Anionic central carbon metabolites detected in male mouse brown adipose tissue after norepinephrine stimulation

Adult male mice, housed at thermoneutrality and then injected with norepinephrine at 33 °C, provided interscapular brown fat 30 minutes later, when thermogenic respiration is near its maximum. Both floxed controls and mice with tamoxifen-induced, adipocyte-specific deletion of PGC-1α (a coactivator controlling mitochondrial and thermogenic genes) were sampled. Water-soluble metabolites were quantified on a targeted capillary electrophoresis mass spectrometry panel for anions.

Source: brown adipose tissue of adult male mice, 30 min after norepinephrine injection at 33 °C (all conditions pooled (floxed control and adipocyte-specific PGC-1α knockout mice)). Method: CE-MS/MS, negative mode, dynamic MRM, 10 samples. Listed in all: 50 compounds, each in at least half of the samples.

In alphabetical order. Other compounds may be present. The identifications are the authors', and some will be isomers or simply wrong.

molecule,seen in
"2,3-Bisphosphoglyceric acid",10/10
2-Hydroxyglutaric acid,10/10
2-Oxoisovaleric acid,6/10
2-Phosphoglyceric acid,10/10
3-Phosphoglyceric acid,10/10
6-Phosphogluconic acid,10/10
Acetyl-CoA,10/10
Adenylosuccinic acid,10/10
ADP,10/10
ADP-ribose,10/10
AMP,10/10
ATP,10/10
cAMP,10/10
cis-Aconitic acid,10/10
Citric acid,10/10
CoA,10/10
Dihydroxyacetone phosphate,10/10
Erythrose 4-phosphate,8/10
"Fructose 1,6-bisphosphate",10/10
Fructose 6-phosphate,10/10
Fumaric acid,10/10
Galactose 1-phosphate,10/10
GDP,10/10
Glucose 1-phosphate,10/10
Glucose 6-phosphate,10/10
Glyceraldehyde 3-phosphate,10/10
Glycerol 3-phosphate,10/10
Glycolic acid,10/10
GMP,10/10
GTP,10/10
HMG-CoA,9/10
IMP,10/10
Lactic acid,10/10
Malic acid,10/10
N-Acetylglutamic acid,10/10
N-Carbamoylaspartic acid,10/10
NADH,10/10
NADP+,10/10
NADPH,10/10
Phosphocreatine,10/10
PRPP,10/10
Pyruvic acid,10/10
Ribose 1-phosphate,10/10
Ribose 5-phosphate,10/10
Ribulose 5-phosphate,10/10
Succinic acid,10/10
UDP-glucose,10/10
Uric acid,10/10
Xanthine,10/10
XMP,10/10

Detected compounds cover glycolytic and pentose phosphate intermediates, citrate through malate in the TCA cycle, phosphocreatine, purine nucleotides and their breakdown products xanthine and uric acid, and the redox cofactors NADH, NADP+ and NADPH. The material pools control and knockout males, so it reflects male brown fat generally rather than a single genotype.